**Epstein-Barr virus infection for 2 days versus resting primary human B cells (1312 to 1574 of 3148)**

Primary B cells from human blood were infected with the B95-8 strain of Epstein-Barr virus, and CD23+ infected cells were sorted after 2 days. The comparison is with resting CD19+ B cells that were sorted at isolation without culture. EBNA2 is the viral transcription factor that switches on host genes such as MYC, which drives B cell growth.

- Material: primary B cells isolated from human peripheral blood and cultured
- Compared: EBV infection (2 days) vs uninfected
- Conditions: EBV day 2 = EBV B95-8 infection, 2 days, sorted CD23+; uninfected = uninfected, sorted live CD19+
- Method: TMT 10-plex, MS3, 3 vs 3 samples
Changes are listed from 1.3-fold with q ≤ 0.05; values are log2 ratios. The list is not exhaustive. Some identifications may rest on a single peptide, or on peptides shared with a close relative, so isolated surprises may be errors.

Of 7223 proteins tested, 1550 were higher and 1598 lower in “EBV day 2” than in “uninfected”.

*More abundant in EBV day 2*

| gene | description | log2 fold change | same direction in | q |
| --- | --- | --- | --- | --- |
| DPH2 | 2-(3-amino-3-carboxypropyl)histidine synthase subunit 2 | +0.9 | 3/3 | 0.0008 |
| POLDIP2 | Polymerase delta-interacting protein 2 | +0.8 | 3/3 | 0.001 |
| PPP1R14B | Protein phosphatase 1 regulatory subunit 14B | +0.8 | 3/3 | 0.01 |
| APOE | Apolipoprotein E | +0.8 | 3/3 | 0.02 |
| GRWD1 | Glutamate-rich WD repeat-containing protein 1 | +0.8 | 3/3 | 0.001 |
| RFK | Riboflavin kinase | +0.8 | 3/3 | 0.002 |
| PDCL3 | Phosducin-like protein 3 | +0.8 | 3/3 | 0.003 |
| TRMT10A | tRNA methyltransferase 10 homolog A | +0.8 | 3/3 | 0.001 |
| TRAF4 | TNF receptor-associated factor 4 | +0.8 | 3/3 | 0.004 |
| PPP2R3B | Serine/threonine-protein phosphatase 2A regulatory subunit B'' subunit beta | +0.8 | 3/3 | 0.01 |
| ZWILCH | Protein zwilch homolog | +0.8 | 2/2 | 0.03 |
| EZH2 | Histone-lysine N-methyltransferase EZH2 | +0.8 | 3/3 | 0.005 |
| CR2 | Complement receptor type 2 | +0.8 | 3/3 | 0.002 |
| WDR36 | WD repeat-containing protein 36 | +0.8 | 3/3 | 0.0008 |
| IMP4 | U3 small nucleolar ribonucleoprotein protein IMP4 | +0.8 | 3/3 | 0.001 |
| SCARB1 | Scavenger receptor class B member 1 | +0.8 | 3/3 | 0.03 |
| URGCP | Up-regulator of cell proliferation | +0.8 | 3/3 | 0.003 |
| DDX3X | ATP-dependent RNA helicase DDX3X | +0.8 | 3/3 | 0.0005 |
| WDR43 | WD repeat-containing protein 43 | +0.8 | 3/3 | 0.001 |
| FOXK2 | Forkhead box protein K2 | +0.8 | 3/3 | 0.0007 |
| RPL7L1 | Ribosomal protein uL30-like | +0.8 | 3/3 | 0.001 |
| NKRF | NF-kappa-B-repressing factor | +0.8 | 3/3 | 0.0006 |
| BOP1 | Ribosome biogenesis protein BOP1 | +0.8 | 3/3 | 0.0006 |
| SAMTOR | S-adenosylmethionine sensor upstream of mTORC1 | +0.8 | 2/2 | 0.02 |
| NRDC | Nardilysin | +0.8 | 3/3 | 0.001 |
| RRP1 | Ribosomal RNA processing protein 1 homolog A | +0.8 | 3/3 | 0.0006 |
| MCM7 | DNA replication licensing factor MCM7 | +0.8 | 3/3 | 0.002 |
| RUNX2 | Runt-related transcription factor 2 | +0.8 | 3/3 | 0.002 |
| ADAT2 | tRNA-specific adenosine deaminase 2 | +0.8 | 3/3 | 0.001 |
| TTC27 | Tetratricopeptide repeat protein 27 | +0.8 | 3/3 | 0.001 |
| GLDC | Glycine dehydrogenase (decarboxylating), mitochondrial | +0.8 | 3/3 | 0.01 |
| ALDH18A1 | Delta-1-pyrroline-5-carboxylate synthase | +0.8 | 3/3 | 0.0005 |
| MSANTD4 | Myb/SANT-like DNA-binding domain-containing protein 4 | +0.8 | 3/3 | 0.002 |
| ING2 | Inhibitor of growth protein 2 | +0.8 | 3/3 | 0.04 |
| SUV39H2 | Histone-lysine N-methyltransferase SUV39H2 | +0.8 | 3/3 | 0.02 |
| STRAP | Serine-threonine kinase receptor-associated protein | +0.8 | 3/3 | 0.0006 |
| PARP4 | Protein mono-ADP-ribosyltransferase PARP4 | +0.8 | 3/3 | 0.002 |
| SERF2 | Small EDRK-rich factor 2 | +0.8 | 3/3 | 0.006 |
| KNTC1 | Kinetochore-associated protein 1 | +0.8 | 3/3 | 0.03 |
| UBE2G2 | Ubiquitin-conjugating enzyme E2 G2 | +0.8 | 3/3 | 0.001 |
| UBE2J2 | Ubiquitin-conjugating enzyme E2 J2 | +0.8 | 2/2 | 0.05 |
| CAMKMT | Calmodulin-lysine N-methyltransferase | +0.8 | 2/2 | 0.03 |
| PAICS | Bifunctional phosphoribosylaminoimidazole carboxylase/phosphoribosylaminoimidazole succinocarboxamide synthetase | +0.8 | 3/3 | 0.0006 |
| TRMT10C | tRNA methyltransferase 10 homolog C | +0.8 | 3/3 | 0.0006 |
| NOL6 | Nucleolar protein 6 | +0.8 | 3/3 | 0.001 |
| FDX1 | Adrenodoxin, mitochondrial | +0.8 | 3/3 | 0.004 |
| EHD4 | EH domain-containing protein 4 | +0.8 | 3/3 | 0.0008 |
| NSUN6 | tRNA (cytosine(72)-C(5))-methyltransferase NSUN6 | +0.8 | 3/3 | 0.003 |
| WDR73 | Integrator complex assembly factor WDR73 | +0.8 | 2/2 | 0.02 |
| UNC93B1 | Protein unc-93 homolog B1 | +0.8 | 3/3 | 0.006 |
| GSPT1 | Eukaryotic peptide chain release factor GTP-binding subunit ERF3A | +0.8 | 3/3 | 0.0007 |
| TOMM7 | Mitochondrial import receptor subunit TOM7 homolog | +0.8 | 3/3 | 0.005 |
| UQCC5 | Ubiquinol-cytochrome c reductase complex assembly factor 5 | +0.8 | 2/2 | 0.03 |
| RRP7A | Ribosomal RNA-processing protein 7 homolog A | +0.8 | 3/3 | 0.001 |
| ATP5J2-PTCD1 | Pentatricopeptide repeat-containing protein 1, mitochondrial | +0.8 | 3/3 | 0.002 |
| NLRP2 | NACHT, LRR and PYD domains-containing protein 2 | +0.8 | 3/3 | 0.001 |
| REXO2 | Oligoribonuclease, mitochondrial | +0.8 | 3/3 | 0.004 |
| MPHOSPH10 | U3 small nucleolar ribonucleoprotein protein MPP10 | +0.8 | 3/3 | 0.002 |
| URB1 | Nucleolar pre-ribosomal-associated protein 1 | +0.8 | 3/3 | 0.002 |
| NADK | NAD kinase | +0.8 | 3/3 | 0.03 |
| RPL12 | Large ribosomal subunit protein uL11 | +0.8 | 3/3 | 0.04 |
| AHDC1 | Transcription factor Gibbin | +0.8 | 3/3 | 0.006 |
| UTP6 | U3 small nucleolar RNA-associated protein 6 homolog | +0.8 | 3/3 | 0.0006 |
| SMARCC1 | SWI/SNF complex subunit SMARCC1 | +0.8 | 3/3 | 0.0007 |
| DNTTIP2 | Deoxynucleotidyltransferase terminal-interacting protein 2 | +0.8 | 3/3 | 0.0005 |
| TSEN54 | tRNA-splicing endonuclease subunit Sen54 | +0.8 | 3/3 | 0.004 |
| MREG | Melanoregulin | +0.8 | 2/2 | 0.03 |
| FAS | Tumor necrosis factor receptor superfamily member 6 | +0.8 | 3/3 | 0.01 |
| GTPBP4 | GTP-binding protein 4 | +0.8 | 3/3 | 0.001 |
| STAT1 | Signal transducer and activator of transcription 1-alpha/beta | +0.8 | 3/3 | 0.003 |
| PEX5 | Peroxisomal targeting signal 1 receptor | +0.8 | 3/3 | 0.01 |
| ACSL4 | Long-chain-fatty-acid--CoA ligase 4 | +0.8 | 3/3 | 0.001 |
| PODXL | Podocalyxin | +0.8 | 2/2 | 0.01 |
| OS9 | Protein OS-9 | +0.8 | 3/3 | 0.0008 |
| PARVB | Beta-parvin | +0.8 | 3/3 | 0.005 |
| UTP18 | U3 small nucleolar RNA-associated protein 18 homolog | +0.8 | 3/3 | 0.0006 |
| MCL1 | Induced myeloid leukemia cell differentiation protein Mcl-1 | +0.8 | 3/3 | 0.01 |
| FTSJ3 | pre-rRNA 2'-O-ribose RNA methyltransferase FTSJ3 | +0.8 | 3/3 | 0.001 |
| CCNDBP1 | Cyclin-D1-binding protein 1 | +0.8 | 2/2 | 0.03 |
| NAT10 | RNA cytidine acetyltransferase | +0.8 | 3/3 | 0.0009 |
| MRTO4 | mRNA turnover protein 4 homolog | +0.8 | 3/3 | 0.004 |
| WRN | Bifunctional 3'-5' exonuclease/ATP-dependent helicase WRN | +0.8 | 3/3 | 0.002 |
| CALCOCO2 | Calcium-binding and coiled-coil domain-containing protein 2 | +0.8 | 3/3 | 0.002 |
| WDR46 | WD repeat-containing protein 46 | +0.8 | 3/3 | 0.0008 |
| SPOUT1 | 28S rRNA (uridine-N(3))-methyltransferase | +0.8 | 3/3 | 0.002 |
| FAIM | Fas apoptotic inhibitory molecule 1 | +0.8 | 2/2 | 0.03 |
| SLC20A2 | Sodium-dependent phosphate transporter 2 | +0.8 | 2/2 | 0.01 |
| RPL13 | Large ribosomal subunit protein eL13 | +0.8 | 3/3 | 0.002 |
| PPA1 | Inorganic pyrophosphatase | +0.8 | 3/3 | 0.001 |
| HSBP1 | Heat shock factor-binding protein 1 | +0.8 | 3/3 | 0.002 |
| RHEB | GTP-binding protein Rheb | +0.8 | 3/3 | 0.005 |
| NME2 | Nucleoside diphosphate kinase B | +0.8 | 3/3 | 0.0009 |
| CNOT8 | CCR4-NOT transcription complex subunit 8 | +0.8 | 3/3 | 0.02 |
| MCM2 | DNA replication licensing factor MCM2 | +0.8 | 3/3 | 0.002 |
| BSG | Basigin | +0.8 | 3/3 | 0.007 |
| TWNK | Twinkle mtDNA helicase | +0.8 | 3/3 | 0.0009 |
| POU2F2 | POU domain, class 2, transcription factor 2 | +0.8 | 3/3 | 0.002 |
| DHCR24 | Delta(24)-sterol reductase | +0.8 | 3/3 | 0.008 |
| BUD23 | 18S rRNA (guanine-N(7))-methyltransferase | +0.8 | 3/3 | 0.005 |
| CCDC86 | Coiled-coil domain-containing protein 86 | +0.8 | 3/3 | 0.0006 |
| PTDSS2 | Phosphatidylserine synthase 2 | +0.8 | 3/3 | 0.03 |
| UTP3 | Something about silencing protein 10 | +0.8 | 3/3 | 0.001 |
| CLNS1A | Methylosome subunit pICln | +0.8 | 3/3 | 0.004 |
| BARD1 | BRCA1-associated RING domain protein 1 | +0.8 | 3/3 | 0.02 |
| RPL11 | Large ribosomal subunit protein uL5 | +0.8 | 3/3 | 0.005 |
| NAA50 | N-alpha-acetyltransferase 50 | +0.8 | 3/3 | 0.002 |
| ZKSCAN1 | Zinc finger protein with KRAB and SCAN domains 1 | +0.8 | 3/3 | 0.002 |
| TOPBP1 | DNA topoisomerase 2-binding protein 1 | +0.8 | 3/3 | 0.001 |
| GART | Trifunctional purine biosynthetic protein adenosine-3 | +0.8 | 3/3 | 0.0005 |
| SDAD1 | Protein SDA1 homolog | +0.8 | 3/3 | 0.0006 |
| ARV1 | Protein ARV1 | +0.8 | 3/3 | 0.01 |
| JUNB | Transcription factor JunB | +0.8 | 3/3 | 0.0009 |
| LGALS3 | Galectin-3 | +0.8 | 3/3 | 0.02 |
| CLEC16A | Protein CLEC16A | +0.8 | 3/3 | 0.0009 |
| LARP1B | La-related protein 1B | +0.8 | 3/3 | 0.03 |
| ATP2A2 | Sarcoplasmic/endoplasmic reticulum calcium ATPase 2 | +0.8 | 3/3 | 0.002 |
| BPNT2 | Golgi-resident adenosine 3',5'-bisphosphate 3'-phosphatase | +0.8 | 2/2 | 0.01 |
| AARS1 | Alanine--tRNA ligase, cytoplasmic | +0.8 | 3/3 | 0.0006 |
| CERS2 | Ceramide synthase 2 | +0.8 | 3/3 | 0.002 |
| RPL23 | Large ribosomal subunit protein uL14 | +0.8 | 3/3 | 0.002 |
| SPART | Spartin | +0.8 | 3/3 | 0.005 |
| GFM1 | Elongation factor G, mitochondrial | +0.8 | 3/3 | 0.0007 |
| RPS12 | Small ribosomal subunit protein eS12 | +0.8 | 3/3 | 0.008 |
| MCM10 | Protein MCM10 homolog | +0.8 | 3/3 | 0.03 |
| HSPA13 | Heat shock 70 kDa protein 13 | +0.8 | 3/3 | 0.003 |
| ADSS2 | Adenylosuccinate synthetase isozyme 2 | +0.8 | 3/3 | 0.002 |
| GEMIN5 | Gem-associated protein 5 | +0.8 | 3/3 | 0.0006 |
| GARS1 | Glycine--tRNA ligase | +0.8 | 3/3 | 0.0006 |
| TASOR2 | Protein TASOR 2 | +0.8 | 3/3 | 0.0009 |
| COX18 | Cytochrome c oxidase assembly protein COX18, mitochondrial | +0.8 | 3/3 | 0.005 |
| ECPAS | Proteasome adapter and scaffold protein ECM29 | +0.8 | 3/3 | 0.0007 |

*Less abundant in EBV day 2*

| gene | name | log2 fold change | same direction in | q |
| --- | --- | --- | --- | --- |
| PEBP1 | Phosphatidylethanolamine-binding protein 1 | -0.7 | 3/3 | 0.0007 |
| EML2 | Echinoderm microtubule-associated protein-like 2 | -0.7 | 3/3 | 0.0008 |
| ANKRD13A | Ankyrin repeat domain-containing protein 13A | -0.7 | 3/3 | 0.002 |
| SQOR | Sulfide:quinone oxidoreductase, mitochondrial | -0.7 | 3/3 | 0.0007 |
| VCL | Vinculin | -0.7 | 3/3 | 0.002 |
| FLNA | Filamin-A | -0.7 | 3/3 | 0.0009 |
| CFAP20 | Cilia- and flagella-associated protein 20 | -0.7 | 3/3 | 0.008 |
| CNN2 | Calponin-2 | -0.7 | 3/3 | 0.0007 |
| APBB1IP | Amyloid beta A4 precursor protein-binding family B member 1-interacting protein | -0.7 | 3/3 | 0.0008 |
| CMAS | N-acylneuraminate cytidylyltransferase | -0.7 | 3/3 | 0.002 |
| DCLRE1C | Protein artemis | -0.7 | 3/3 | 0.004 |
| VAV1 | Proto-oncogene vav | -0.7 | 3/3 | 0.001 |
| ARPC1B | Actin-related protein 2/3 complex subunit 1B | -0.7 | 3/3 | 0.001 |
| HPCAL1 | Hippocalcin-like protein 1 | -0.7 | 3/3 | 0.001 |
| ABI2 | Abl interactor 2 | -0.7 | 3/3 | 0.006 |
| PRDX5 | Peroxiredoxin-5, mitochondrial | -0.7 | 3/3 | 0.002 |
| ACO1 | Cytoplasmic aconitate hydratase | -0.7 | 3/3 | 0.0008 |
| IKZF1 | DNA-binding protein Ikaros | -0.7 | 3/3 | 0.0009 |
| ECH1 | Delta(3,5)-Delta(2,4)-dienoyl-CoA isomerase, mitochondrial | -0.7 | 3/3 | 0.0009 |
| IDH2 | Isocitrate dehydrogenase [NADP], mitochondrial | -0.7 | 3/3 | 0.0008 |
| HIP1 | Huntingtin-interacting protein 1 | -0.7 | 3/3 | 0.003 |
| MAP3K5 | Mitogen-activated protein kinase kinase kinase 5 | -0.7 | 3/3 | 0.001 |
| COQ8A | Atypical kinase COQ8A, mitochondrial | -0.6 | 3/3 | 0.002 |
| STRN | Striatin | -0.6 | 3/3 | 0.0009 |
| FMNL1 | Formin-like protein 1 | -0.6 | 3/3 | 0.001 |
| PPP3CA | Protein phosphatase 3 catalytic subunit alpha | -0.6 | 3/3 | 0.001 |
| SNX30 | Sorting nexin-30 | -0.6 | 2/2 | 0.02 |
| C2orf42 | Uncharacterized protein C2orf42 | -0.6 | 2/2 | 0.01 |
| HMGN1 | Non-histone chromosomal protein HMG-14 | -0.6 | 3/3 | 0.007 |
| RECQL | ATP-dependent DNA helicase Q1 | -0.6 | 3/3 | 0.0009 |
| ETFB | Electron transfer flavoprotein subunit beta | -0.6 | 3/3 | 0.001 |
| MCU | Calcium uniporter protein, mitochondrial | -0.6 | 3/3 | 0.002 |
| STIM2 | Stromal interaction molecule 2 | -0.6 | 3/3 | 0.002 |
| SLC25A46 | Mitochondrial outer membrane protein SLC25A46 | -0.6 | 3/3 | 0.002 |
| TAX1BP3 | Tax1-binding protein 3 | -0.6 | 3/3 | 0.01 |
| UBASH3B | Ubiquitin-associated and SH3 domain-containing protein B | -0.6 | 3/3 | 0.01 |
| PNPLA8 | Calcium-independent phospholipase A2-gamma | -0.6 | 3/3 | 0.003 |
| SS18 | Protein SSXT | -0.6 | 3/3 | 0.002 |
| RUSF1 | RUS family member 1 | -0.6 | 3/3 | 0.002 |
| LEMD2 | LEM domain-containing protein 2 | -0.6 | 3/3 | 0.002 |
| TMA7 | Translation machinery-associated protein 7 | -0.6 | 3/3 | 0.005 |
| ARHGDIB | Rho GDP-dissociation inhibitor 2 | -0.6 | 3/3 | 0.001 |
| SNX29 | Sorting nexin-29 | -0.6 | 3/3 | 0.0008 |
| CMC4 | Cx9C motif-containing protein 4 | -0.6 | 3/3 | 0.003 |
| CCDC93 | Coiled-coil domain-containing protein 93 | -0.6 | 3/3 | 0.0009 |
| NDUFC2 | NADH dehydrogenase [ubiquinone] 1 subunit C2 | -0.6 | 3/3 | 0.001 |
| PPP3CC | Serine/threonine-protein phosphatase 2B catalytic subunit gamma isoform | -0.6 | 2/2 | 0.007 |
| ABCB1 | ATP-dependent translocase ABCB1 | -0.6 | 3/3 | 0.004 |
| DHTKD1 | 2-oxoadipate dehydrogenase complex component E1 | -0.6 | 3/3 | 0.001 |
| ZNF446 | Zinc finger protein 446 | -0.6 | 3/3 | 0.006 |
| CGGBP1 | CGG triplet repeat-binding protein 1 | -0.6 | 3/3 | 0.002 |
| MTHFSD | Methenyltetrahydrofolate synthase domain-containing protein | -0.6 | 3/3 | 0.002 |
| ICAM2 | Intercellular adhesion molecule 2 | -0.6 | 3/3 | 0.003 |
| SNX3 | Sorting nexin-3 | -0.6 | 3/3 | 0.003 |
| DHRS1 | Dehydrogenase/reductase SDR family member 1 | -0.6 | 3/3 | 0.02 |
| AGPAT1 | 1-acyl-sn-glycerol-3-phosphate acyltransferase alpha | -0.6 | 3/3 | 0.02 |
| TBC1D1 | TBC1 domain family member 1 | -0.6 | 3/3 | 0.0008 |
| AP1S2 | AP-1 complex subunit sigma-2 | -0.6 | 3/3 | 0.005 |
| NPEPL1 | Probable aminopeptidase NPEPL1 | -0.6 | 3/3 | 0.006 |
| TOP2B | DNA topoisomerase 2-beta | -0.6 | 3/3 | 0.001 |
| MOGS | Mannosyl-oligosaccharide glucosidase | -0.6 | 3/3 | 0.0008 |
| TKFC | Triokinase/FMN cyclase | -0.6 | 3/3 | 0.004 |
| IRAK4 | Interleukin-1 receptor-associated kinase 4 | -0.6 | 3/3 | 0.001 |
| LPP | Lipoma-preferred partner | -0.6 | 2/2 | 0.02 |
| RALB | Ras-related protein Ral-B | -0.6 | 3/3 | 0.001 |
| RETREG2 | Reticulophagy regulator 2 | -0.6 | 2/2 | 0.04 |
| HDGFL2 | Hepatoma-derived growth factor-related protein 2 | -0.6 | 3/3 | 0.0009 |
| CRAT | Carnitine O-acetyltransferase | -0.6 | 3/3 | 0.001 |
| ARPC4 | Actin-related protein 2/3 complex subunit 4 | -0.6 | 3/3 | 0.001 |
| OSBPL7 | Oxysterol-binding protein-related protein 7 | -0.6 | 3/3 | 0.03 |
| WDFY1 | WD repeat and FYVE domain-containing protein 1 | -0.6 | 3/3 | 0.0009 |
| ALDH2 | Aldehyde dehydrogenase, mitochondrial | -0.6 | 3/3 | 0.003 |
| TMOD3 | Tropomodulin-3 | -0.6 | 3/3 | 0.0009 |
| HIBCH | 3-hydroxyisobutyryl-CoA hydrolase, mitochondrial | -0.6 | 3/3 | 0.0008 |
| DOCK2 | Dedicator of cytokinesis protein 2 | -0.6 | 3/3 | 0.001 |
| GABPB1 | GA-binding protein subunit beta-1 | -0.6 | 2/2 | 0.009 |
| WIPI2 | WD repeat domain phosphoinositide-interacting protein 2 | -0.6 | 3/3 | 0.007 |
| NIT1 | Deaminated glutathione amidase | -0.6 | 3/3 | 0.001 |
| PPM1F | Protein phosphatase 1F | -0.6 | 3/3 | 0.004 |
| CDS2 | Phosphatidate cytidylyltransferase 2 | -0.6 | 3/3 | 0.03 |
| SORL1 | Sortilin-related receptor | -0.6 | 3/3 | 0.007 |
| RASA4 | Ras GTPase-activating protein 4 | -0.6 | 3/3 | 0.02 |
| ANO6 | Anoctamin-6 | -0.6 | 3/3 | 0.002 |
| ITGAL | Integrin alpha-L | -0.6 | 3/3 | 0.003 |
| LXN | Latexin | -0.6 | 3/3 | 0.007 |
| NFATC2 | Nuclear factor of activated T-cells, cytoplasmic 2 | -0.6 | 3/3 | 0.0009 |
| PGRMC2 | Membrane-associated progesterone receptor component 2 | -0.6 | 2/2 | 0.01 |
| PRDM2 | PR domain zinc finger protein 2 | -0.6 | 3/3 | 0.001 |
| PPA2 | Inorganic pyrophosphatase 2, mitochondrial | -0.6 | 3/3 | 0.0009 |
| LYPLAL1 | Lysophospholipase-like protein 1 | -0.6 | 3/3 | 0.002 |
| LACTB | Serine beta-lactamase-like protein LACTB, mitochondrial | -0.6 | 3/3 | 0.0009 |
| IVD | Isovaleryl-CoA dehydrogenase, mitochondrial | -0.6 | 3/3 | 0.0009 |
| PLEKHO1 | Pleckstrin homology domain-containing family O member 1 | -0.6 | 3/3 | 0.001 |
| WASHC5 | WASH complex subunit 5 | -0.6 | 3/3 | 0.001 |
| SPATA20 | Spermatogenesis-associated protein 20 | -0.6 | 3/3 | 0.02 |
| MROH1 | Maestro heat-like repeat-containing protein family member 1 | -0.6 | 3/3 | 0.003 |
| BSCL2 | Seipin | -0.6 | 2/2 | 0.04 |
| ACBD7 | Acyl-CoA-binding domain-containing protein 7 | -0.6 | 2/2 | 0.02 |
| AAMDC | Mth938 domain-containing protein | -0.6 | 3/3 | 0.03 |
| BANP | Protein BANP | -0.6 | 3/3 | 0.001 |
| RAP2B | Ras-related protein Rap-2b | -0.6 | 3/3 | 0.003 |
| IDH1 | Isocitrate dehydrogenase [NADP] cytoplasmic | -0.6 | 3/3 | 0.001 |
| PCCB | Propionyl-CoA carboxylase beta chain, mitochondrial | -0.6 | 3/3 | 0.002 |
| PDXP | Chronophin | -0.6 | 3/3 | 0.002 |
| METTL14 | N(6)-adenosine-methyltransferase non-catalytic subunit METTL14 | -0.6 | 3/3 | 0.001 |
| AGO1 | Protein argonaute-1 | -0.6 | 3/3 | 0.0009 |
| MAP1S | Microtubule-associated protein 1S | -0.6 | 3/3 | 0.002 |
| RAB24 | Ras-related protein Rab-24 | -0.6 | 3/3 | 0.003 |
| CDKN2AIP | CDKN2A-interacting protein | -0.6 | 3/3 | 0.002 |
| CCDC57 | Coiled-coil domain-containing protein 57 | -0.6 | 3/3 | 0.008 |
| GMEB2 | Glucocorticoid modulatory element-binding protein 2 | -0.6 | 3/3 | 0.02 |
| MAP3K8 | Mitogen-activated protein kinase kinase kinase 8 | -0.6 | 3/3 | 0.007 |
| DMAC2L | ATP synthase subunit s, mitochondrial | -0.6 | 3/3 | 0.02 |
| SZT2 | KICSTOR complex protein SZT2 | -0.6 | 3/3 | 0.004 |
| PHAF1 | Phagosome assembly factor 1 | -0.6 | 2/2 | 0.03 |
| CHAMP1 | Chromosome alignment-maintaining phosphoprotein 1 | -0.6 | 3/3 | 0.001 |
| NBEA | Neurobeachin | -0.6 | 3/3 | 0.007 |
| PIN4 | Peptidyl-prolyl cis-trans isomerase NIMA-interacting 4 | -0.6 | 3/3 | 0.006 |
| KMT2E | Inactive histone-lysine N-methyltransferase 2E | -0.6 | 3/3 | 0.003 |
| NDUFS4 | NADH dehydrogenase [ubiquinone] iron-sulfur protein 4, mitochondrial | -0.6 | 3/3 | 0.001 |
| TCIRG1 | V-type proton ATPase 116 kDa subunit a 3 | -0.6 | 3/3 | 0.01 |
| RIT1 | GTP-binding protein Rit1 | -0.6 | 2/2 | 0.009 |
| ITPR3 | Inositol 1,4,5-trisphosphate-gated calcium channel ITPR3 | -0.6 | 3/3 | 0.0009 |
| BLVRB | Flavin reductase (NADPH) | -0.6 | 3/3 | 0.003 |
| DEK | Protein DEK | -0.6 | 3/3 | 0.001 |
| ICAM3 | Intercellular adhesion molecule 3 | -0.6 | 3/3 | 0.002 |
| DBNL | Drebrin-like protein | -0.6 | 3/3 | 0.001 |
| UBE2I | SUMO-conjugating enzyme UBC9 | -0.6 | 3/3 | 0.007 |
| PRXL2B | Prostamide/prostaglandin F synthase | -0.6 | 3/3 | 0.007 |
| PITHD1 | PITH domain-containing protein 1 | -0.6 | 3/3 | 0.003 |
| PAXX | Protein PAXX | -0.6 | 3/3 | 0.001 |
| GRB2 | Growth factor receptor-bound protein 2 | -0.6 | 3/3 | 0.0009 |